Protein changes from zygotene to early pachytene in mouse spermatocytes (1 to 221 of 1550)

At pachytene, homologous chromosomes are fully synapsed and crossovers mature, while the cell begins a large program of spermiogenic gene expression. Zygotene and early pachytene spermatocytes were isolated from mouse testis and compared by label-free mass spectrometry.

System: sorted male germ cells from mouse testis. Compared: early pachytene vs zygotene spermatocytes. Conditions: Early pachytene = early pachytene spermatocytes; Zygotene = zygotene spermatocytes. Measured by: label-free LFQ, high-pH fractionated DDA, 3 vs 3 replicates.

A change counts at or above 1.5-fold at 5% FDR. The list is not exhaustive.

Of 7103 proteins compared, 955 were higher and 595 lower in “Early pachytene” than in “Zygotene”.

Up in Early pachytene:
* Hsf5, Heat shock factor protein 5 [81x, 3/3 agree, q=9e-06]
* Ccdc13, Coiled-coil domain-containing protein 13 [61x, 3/3 agree, q=0.0001]
* Gldc, Glycine dehydrogenase (decarboxylating), mitochondrial [57x, 3/3 agree, q=1e-05]
* Tdrd5, Tudor domain-containing protein 5 [52x, 3/3 agree, q=0.0004]
* B3galnt1, UDP-GalNAc:beta-1,3-N-acetylgalactosaminyltransferase 1 [51x, 3/3 agree, q=9e-05]
* Ttc12, Tetratricopeptide repeat protein 12 [45x, 3/3 agree, q=4e-05]
* Zmynd10, Zinc finger MYND domain-containing protein 10 [35x, 3/3 agree, q=6e-05]
* Mgat5, Alpha-1,6-mannosylglycoprotein 6-beta-N-acetylglucosaminyltransferase A [32x, 3/3 agree, q=0.002]
* Ahdc1, Transcription factor Gibbin [30x, 3/3 agree, q=9e-05]
* Dmrtc2, Doublesex- and mab-3-related transcription factor C2 [27x, 3/3 agree, q=4e-05]
* Cetn1, Centrin-1 [25x, 3/3 agree, q=0.004]
* Ccdc39, Coiled-coil domain-containing protein 39 [23x, 3/3 agree, q=0.0002]
* Nutm1, NUT family member 1 [23x, 2/2 agree, q=0.03]
* Stn1, CST complex subunit STN1 [17x, 3/3 agree, q=1e-05]
* Cdca2, Cell division cycle-associated protein 2 [15x, 3/3 agree, q=3e-05]
* Il4i1, L-amino-acid oxidase [13x, 3/3 agree, q=0.04]
* Tacc1, Transforming acidic coiled-coil-containing protein 1 [13x, 3/3 agree, q=0.006]
* Orc1, Origin recognition complex subunit 1 [12x, 3/3 agree, q=4e-05]
* Mgat4d, Alpha-1,3-mannosyl-glycoprotein 4-beta-N-acetylglucosaminyltransferase-like protein MGAT4D [11x, 3/3 agree, q=0.0003]
* Pde1c, Dual specificity calcium/calmodulin-dependent 3',5'-cyclic nucleotide phosphodiesterase 1C [11x, 3/3 agree, q=0.001]
* Lrrcc1, Leucine-rich repeat and coiled-coil domain-containing protein 1 [11x, 3/3 agree, q=0.0002]
* Dpcd, Protein DPCD [11x, 3/3 agree, q=0.001]
* Tekt4, Tektin-4 [10x, 3/3 agree, q=0.0008]
* Dnajc15, DnaJ homolog subfamily C member 15 [9.6x, 3/3 agree, q=0.0005]
* Spag17, Sperm-associated antigen 17 [9.5x, 3/3 agree, q=0.004]
* Mif4gd, MIF4G domain-containing protein [8.9x, 3/3 agree, q=0.0009]
* Acr, Acrosin [8.5x, 3/3 agree, q=0.0008]
* Cyp46a1, Cholesterol 24-hydroxylase [8.3x, 3/3 agree, q=1e-05]
* Cers3, Ceramide synthase 3 [8.2x, 3/3 agree, q=1e-05]
* Dnai1, Dynein axonemal intermediate chain 1 [8.1x, 3/3 agree, q=0.0002]
* Q9D9C7, Uncharacterized protein C3orf62 homolog [8x, 3/3 agree, q=8e-06]
* Nebl, Nebulette [7.9x, 3/3 agree, q=0.001]
* Exd1, piRNA biogenesis protein EXD1 [7.7x, 3/3 agree, q=0.0009]
* Tdrd1, Tudor domain-containing protein 1 [7.6x, 3/3 agree, q=1e-06]
* Cd82, CD82 antigen [7.5x, 3/3 agree, q=2e-05]
* Rsph1, Radial spoke head 1 homolog [7.2x, 3/3 agree, q=8e-07]
* Orc3, Origin recognition complex subunit 3 [7.1x, 3/3 agree, q=0.008]
* Glipr1l2, GLIPR1-like protein 2 [6.8x, 3/3 agree, q=0.0005]
* Znf385a, Zinc finger protein 385A [6.6x, 3/3 agree, q=1e-05]
* Meig1, Meiosis-expressed gene 1 protein [6.5x, 3/3 agree, q=8e-07]
* Ankrd45, Ankyrin repeat domain-containing protein 45 [6.5x, 3/3 agree, q=0.0003]
* F13a1, Coagulation factor XIII A chain [6.4x, 3/3 agree, q=0.04]
* Fank1, Fibronectin type 3 and ankyrin repeat domains 1 protein [6.3x, 3/3 agree, q=0.008]
* Sox30, Transcription factor SOX-30 [6.3x, 3/3 agree, q=5e-05]
* Antkmt, Adenine nucleotide translocase lysine N-methyltransferase [6.2x, 3/3 agree, q=0.003]
* Mon1a, Vacuolar fusion protein MON1 homolog A [6.2x, 3/3 agree, q=0.01]
* Ager, Advanced glycosylation end product-specific receptor [6.2x, 3/3 agree, q=3e-05]
* Lrrc34, Leucine-rich repeat-containing protein 34 [6.1x, 3/3 agree, q=7e-05]
* Dnaaf2, Protein kintoun [6.1x, 3/3 agree, q=0.0002]
* Dkkl1, Dickkopf-like protein 1 [6x, 3/3 agree, q=0.0001]
* Bspry, B box and SPRY domain-containing protein [5.9x, 3/3 agree, q=0.0006]
* Dynlt2b, Dynein light chain Tctex-type protein 2B [5.8x, 3/3 agree, q=0.0002]
* Kctd19, BTB/POZ domain-containing protein KCTD19 [5.8x, 3/3 agree, q=1e-05]
* Lcorl, Ligand-dependent nuclear receptor corepressor-like protein [5.7x, 3/3 agree, q=0.0002]
* Ift70a2, Intraflagellar transport protein 70A2 [5.5x, 3/3 agree, q=0.0004]
* Spata24, Spermatogenesis-associated protein 24 [5.3x, 3/3 agree, q=5e-05]
* Tdrd9, ATP-dependent RNA helicase TDRD9 [5.3x, 3/3 agree, q=1e-05]
* Wbp2, WW domain-binding protein 2 [5.3x, 3/3 agree, q=0.0007]
* Cers2, Ceramide synthase 2 [5.2x, 3/3 agree, q=2e-05]
* Tdrp, Testis development-related protein [5.2x, 3/3 agree, q=0.0001]
* Pcdh15, Protocadherin-15 [5.2x, 3/3 agree, q=0.002]
* Rfx2, DNA-binding protein RFX2 [5.2x, 3/3 agree, q=0.0002]
* Gstt3, Glutathione S-transferase theta-3 [5.1x, 3/3 agree, q=0.02]
* Gnas, Guanine nucleotide-binding protein G(s) subunit alpha isoforms XLas [5.1x, 3/3 agree, q=4e-05]
* Q80WR5, UPF0688 protein C1orf174 homolog [5.1x, 3/3 agree, q=4e-05]
* Adgb, Androglobin [5.1x, 3/3 agree, q=0.0001]
* B9d1, B9 domain-containing protein 1 [5x, 3/3 agree, q=0.0003]
* Mbd1, Methyl-CpG-binding domain protein 1 [5x, 3/3 agree, q=0.001]
* Ube2b, Ubiquitin-conjugating enzyme E2 B [5x, 3/3 agree, q=0.0006]
* Cox6a1, Cytochrome c oxidase subunit 6A1, mitochondrial [4.8x, 3/3 agree, q=0.004]
* B2m, Beta-2-microglobulin [4.8x, 3/3 agree, q=0.004]
* Crem, cAMP-responsive element modulator [4.8x, 3/3 agree, q=0.0002]
* Prkar2a, cAMP-dependent protein kinase type II-alpha regulatory subunit [4.8x, 3/3 agree, q=0.002]
* Dnd1, Dead end protein homolog 1 [4.7x, 3/3 agree, q=0.01]
* Agbl5, Cytosolic carboxypeptidase-like protein 5 [4.6x, 3/3 agree, q=0.05]
* Ercc4, DNA repair endonuclease XPF [4.6x, 3/3 agree, q=0.0002]

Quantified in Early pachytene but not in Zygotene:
* Ydjc, Carbohydrate deacetylase [3/3 replicates]
* Q3TEI4, Uncharacterized protein C15orf39 homolog [3/3 replicates]
* Rcor3, REST corepressor 3 [3/3 replicates]
* Cdc42ep4, Cdc42 effector protein 4 [3/3 replicates]
* Plxnb2, Plexin-B2 [3/3 replicates]
* Ptchd3, Patched domain-containing protein 3 [3/3 replicates]
* Prmt6, Protein arginine N-methyltransferase 6 [3/3 replicates]
* Ubr1, E3 ubiquitin-protein ligase UBR1 [3/3 replicates]
* Tekt1, Tektin-1 [3/3 replicates]
* Ptpn20, Tyrosine-protein phosphatase non-receptor type 20 [3/3 replicates]
* Phc3, Polyhomeotic-like protein 3 [3/3 replicates]
* Nlrp4a, NACHT, LRR and PYD domains-containing protein 4A [3/3 replicates]
* Lca5l, Lebercilin-like protein [3/3 replicates]
* Slc41a3, Solute carrier family 41 member 3 [3/3 replicates]
* Sgcb, Beta-sarcoglycan [3/3 replicates]
* Zc3h3, Zinc finger CCCH domain-containing protein 3 [3/3 replicates]
* Dgcr2, Integral membrane protein DGCR2/IDD [3/3 replicates]
* Rnf8, E3 ubiquitin-protein ligase RNF8 [3/3 replicates]
* Ptn, Pleiotrophin [3/3 replicates]
* Tpst2, Protein-tyrosine sulfotransferase 2 [3/3 replicates]
* Snx17, Sorting nexin-17 [3/3 replicates]
* Alyref2, Aly/REF export factor 2 [3/3 replicates]
* Rmnd5b, E3 ubiquitin-protein transferase RMND5B [3/3 replicates]
* Mok, MAPK/MAK/MRK overlapping kinase [3/3 replicates]
* Cdkn1c, Cyclin-dependent kinase inhibitor 1C [3/3 replicates]
* Clmn, Calmin [3/3 replicates]
* Aldh3b1/Aldh3b3, Aldehyde dehydrogenase family 3 member B1 [3/3 replicates]
* Gtf2a1l, TFIIA-alpha and beta-like factor [3/3 replicates]
* Rai1, Retinoic acid-induced protein 1 [3/3 replicates]
* Id4, DNA-binding protein inhibitor ID-4 [3/3 replicates]
* Pbx4, Pre-B-cell leukemia transcription factor 4 [3/3 replicates]
* Mad2l2, Mitotic spindle assembly checkpoint protein MAD2B [3/3 replicates]
* Ccne2, G1/S-specific cyclin-E2 [3/3 replicates]
* Phf13, PHD finger protein 13 [3/3 replicates]
* Lca5, Lebercilin [3/3 replicates]
* B9d2, B9 domain-containing protein 2 [3/3 replicates]
* Iqce, IQ domain-containing protein E [3/3 replicates]
* Vhl, von Hippel-Lindau disease tumor suppressor [3/3 replicates]
* Flacc1, Flagellum-associated coiled-coil domain-containing protein 1 [3/3 replicates]
* Mroh2a, Maestro heat-like repeat-containing protein family member 2A [3/3 replicates]
* Ptpn21, Tyrosine-protein phosphatase non-receptor type 21 [3/3 replicates]
* Bcl9l, B-cell CLL/lymphoma 9-like protein [3/3 replicates]
* Dusp23, Dual specificity protein phosphatase 23 [3/3 replicates]
* P4ha2, Prolyl 4-hydroxylase subunit alpha-2 [3/3 replicates]
* Brsk1, Serine/threonine-protein kinase BRSK1 [3/3 replicates]
* Dvl3, Segment polarity protein dishevelled homolog DVL-3 [3/3 replicates]
* Xrra1, X-ray radiation resistance-associated protein 1 [3/3 replicates]
* Haghl, Hydroxyacylglutathione hydrolase-like protein [3/3 replicates]
* Pdss2, All trans-polyprenyl-diphosphate synthase PDSS2 [3/3 replicates]
* Net1, Neuroepithelial cell-transforming gene 1 protein [3/3 replicates]
* Efs, Embryonal Fyn-associated substrate [3/3 replicates]
* Etv3, ETS translocation variant 3 [3/3 replicates]
* Eid2, EP300-interacting inhibitor of differentiation 2 [3/3 replicates]
* Mthfd2l, Bifunctional methylenetetrahydrofolate dehydrogenase/cyclohydrolase 2, mitochondrial [3/3 replicates]
* Znf691, Zinc finger protein 691 [3/3 replicates]
* Txnip, Thioredoxin-interacting protein [3/3 replicates]
* Klhl25, Kelch-like protein 25 [3/3 replicates]
* Eid3, EP300-interacting inhibitor of differentiation 3 [3/3 replicates]
* Lacc1, Purine nucleoside phosphorylase LACC1 [3/3 replicates]
* Rgl2, Ral guanine nucleotide dissociation stimulator-like 2 [3/3 replicates]
* Cdkl4, Cyclin-dependent kinase-like 4 [3/3 replicates]
* Gtf2ird1, General transcription factor II-I repeat domain-containing protein 1 [3/3 replicates]
* Apbb1, Amyloid beta precursor protein binding family B member 1 [3/3 replicates]
* Ttll13, Tubulin polyglutamylase TTLL13 [3/3 replicates]
* Grb7, Growth factor receptor-bound protein 7 [3/3 replicates]
* Fam170a, Protein FAM170A [3/3 replicates]
* Galnt10, Polypeptide N-acetylgalactosaminyltransferase 10 [3/3 replicates]
* Jade2, E3 ubiquitin-protein ligase Jade-2 [3/3 replicates]
* Fem1c, Protein fem-1 homolog C [3/3 replicates]
* Pacsin1, Protein kinase C and casein kinase substrate in neurons protein 1 [3/3 replicates]

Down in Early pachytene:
* Iho1, Interactor of HORMAD1 protein 1 [38x, 3/3 agree, q=5e-05]
* Stra8, Stimulated by retinoic acid gene 8 protein [35x, 2/2 agree, q=0.0001]
* Suv39h1, Histone-lysine N-methyltransferase SUV39H1 [16x, 3/3 agree, q=0.001]
* Sorl1, Sortilin-related receptor [13x, 3/3 agree, q=2e-05]
* Cfap251, Cilia- and flagella-associated protein 251 [12x, 3/3 agree, q=0.0009]
* Togaram1, TOG array regulator of axonemal microtubules protein 1 [11x, 3/3 agree, q=0.0003]
* Thoc7, THO complex subunit 7 homolog [10x, 3/3 agree, q=0.01]
* Glis3, Zinc finger protein GLIS3 [8.7x, 3/3 agree, q=0.004]
* Prdm9, Histone-lysine N-methyltransferase PRDM9 [8.6x, 3/3 agree, q=0.0002]
* Rbpms2, RNA-binding protein with multiple splicing 2 [8.3x, 3/3 agree, q=5e-05]
* Otud5, OTU domain-containing protein 5 [8x, 3/3 agree, q=6e-05]
* Sec11c, Signal peptidase complex catalytic subunit SEC11C [7.8x, 3/3 agree, q=2e-05]
* Ahi1, Jouberin [7.5x, 2/2 agree, q=0.02]
* Rps6ka6, Ribosomal protein S6 kinase alpha-6 [7.5x, 3/3 agree, q=4e-05]
* Phf8, Histone lysine demethylase PHF8 [6.4x, 3/3 agree, q=0.0002]
* Akap3, A-kinase anchor protein 3 [6.3x, 3/3 agree, q=0.0001]
* Med14, Mediator of RNA polymerase II transcription subunit 14 [6.3x, 2/2 agree, q=0.03]
* Actl7b, Actin-like protein 7B [6x, 3/3 agree, q=0.0003]
* Nr2f2/Nr2f1, COUP transcription factor 2 [6x, 2/2 agree, q=0.04]
* Pced1b, PC-esterase domain-containing protein 1B [5.6x, 3/3 agree, q=0.02]
* Plekha7, Pleckstrin homology domain-containing family A member 7 [5.5x, 3/3 agree, q=7e-05]
* Cfap161, Cilia- and flagella-associated protein 161 [5.4x, 2/2 agree, q=0.005]
* Sirt7, NAD-dependent protein deacetylase sirtuin-7 [5.2x, 3/3 agree, q=0.001]
* Gna12, Guanine nucleotide-binding protein subunit alpha-12 [5.2x, 3/3 agree, q=0.0004]
* Agap1, Arf-GAP with GTPase, ANK repeat and PH domain-containing protein 1 [5.1x, 3/3 agree, q=0.003]
* Tex15, Testis-expressed protein 15 [5.1x, 3/3 agree, q=0.002]
* Eaf2, ELL-associated factor 2 [5x, 2/2 agree, q=0.002]
* Rrm2, Ribonucleoside-diphosphate reductase subunit M2 [4.9x, 3/3 agree, q=3e-05]
* Mrm1, rRNA methyltransferase 1, mitochondrial [4.9x, 2/2 agree, q=0.0003]
* Igf2, Insulin-like growth factor 2 [4.8x, 3/3 agree, q=7e-05]
* Dnaaf4, Dynein axonemal assembly factor 4 [4.6x, 3/3 agree, q=0.0001]
* Phlpp1, PH domain leucine-rich repeat-containing protein phosphatase 1 [4.4x, 2/2 agree, q=0.001]
* Cyld, Ubiquitin carboxyl-terminal hydrolase CYLD [4.4x, 3/3 agree, q=0.0007]
* Nab1, NGFI-A-binding protein 1 [4.4x, 3/3 agree, q=0.001]
* Abracl, Costars family protein ABRACL [4.4x, 2/2 agree, q=0.0004]
* Mthfs, 5-formyltetrahydrofolate cyclo-ligase [4.3x, 3/3 agree, q=0.01]
* Ppfibp1, Liprin-beta-1 [4.1x, 3/3 agree, q=3e-05]
* Serpina3k, Serine protease inhibitor A3K [4.1x, 3/3 agree, q=0.0001]
* Dnmt3a, DNA (cytosine-5)-methyltransferase 3A [4.1x, 3/3 agree, q=0.001]
* Dnah17, Dynein axonemal heavy chain 17 [4x, 3/3 agree, q=0.003]
* Usp11, Ubiquitin carboxyl-terminal hydrolase 11 [4x, 3/3 agree, q=0.0009]
* Chek1, Serine/threonine-protein kinase Chk1 [3.9x, 3/3 agree, q=0.0005]
* Sharpin, Sharpin [3.9x, 3/3 agree, q=0.006]
* Prm3, Protamine-3 [3.9x, 3/3 agree, q=0.002]
* Kdm6a, Lysine-specific demethylase 6A [3.9x, 3/3 agree, q=0.0002]
* Phc1, Polyhomeotic-like protein 1 [3.9x, 3/3 agree, q=0.0004]
* Sgsm3, Small G protein signaling modulator 3 [3.7x, 3/3 agree, q=0.0001]
* Ptk7, Inactive tyrosine-protein kinase 7 [3.7x, 3/3 agree, q=2e-05]
* Tnrc18, Trinucleotide repeat-containing gene 18 protein [3.6x, 3/3 agree, q=0.01]
* Radx, RPA-related protein RADX [3.5x, 3/3 agree, q=0.003]
* Fmnl3, Formin-like protein 3 [3.5x, 3/3 agree, q=7e-05]
* Ppp1r13b, Apoptosis-stimulating of p53 protein 1 [3.4x, 3/3 agree, q=0.001]
* Eras, GTPase ERas [3.4x, 3/3 agree, q=0.01]
* Ccnb3, G2/mitotic-specific cyclin-B3 [3.4x, 3/3 agree, q=0.0005]
* Rpain, RPA-interacting protein [3.4x, 3/3 agree, q=0.0005]
* Casp2, Caspase-2 [3.4x, 3/3 agree, q=0.002]
* Dtnb, Dystrobrevin beta [3.3x, 3/3 agree, q=0.002]
* Dnajb13, DnaJ homolog subfamily B member 13 [3.2x, 3/3 agree, q=0.004]
* Polr3h, DNA-directed RNA polymerase III subunit RPC8 [3.2x, 3/3 agree, q=0.01]
* Myo5b, Unconventional myosin-Vb [3.2x, 3/3 agree, q=0.01]
* Hells, Lymphocyte-specific helicase [3.2x, 3/3 agree, q=6e-06]
* Arhgap26, Rho GTPase-activating protein 26 [3.2x, 3/3 agree, q=0.008]
* Iqsec1, IQ motif and SEC7 domain-containing protein 1 [3.2x, 3/3 agree, q=0.0008]
* Strip2, Striatin-interacting proteins 2 [3.1x, 3/3 agree, q=0.0002]
* Hdac4, Histone deacetylase 4 [3.1x, 3/3 agree, q=0.005]
* Morc2a, ATPase MORC2A [3.1x, 3/3 agree, q=6e-05]
* Hap1, Huntingtin-associated protein 1 [3.1x, 2/2 agree, q=0.02]
* Kdm4a, Lysine-specific demethylase 4A [3.1x, 3/3 agree, q=0.03]
* Igfbp2, Insulin-like growth factor-binding protein 2 [3.1x, 3/3 agree, q=5e-05]
* Bbx, HMG box transcription factor BBX [3.1x, 3/3 agree, q=0.003]
* Plod1, Procollagen-lysine,2-oxoglutarate 5-dioxygenase 1 [3.1x, 3/3 agree, q=0.001]
* Gal3st1, Galactosylceramide sulfotransferase [3x, 3/3 agree, q=0.0006]
* Abtb2, Ankyrin repeat and BTB/POZ domain-containing protein 2 [3x, 3/3 agree, q=0.002]
* Snx8, Sorting nexin-8 [3x, 3/3 agree, q=0.0002]
* Tm7sf3, Transmembrane 7 superfamily member 3 [3x, 3/3 agree, q=0.006]

Proteins that act early in recombination fall at early pachytene. These include PRDM9, which marks recombination hotspots, the break-formation factor IHO1 and TEX15, along with STRA8. The pachytene transcription factor HSF5, DMRTC2, the piRNA factor TDRD5, centrin-1, acrosin and tektin-4 rise, marking the start of the pachytene expression program.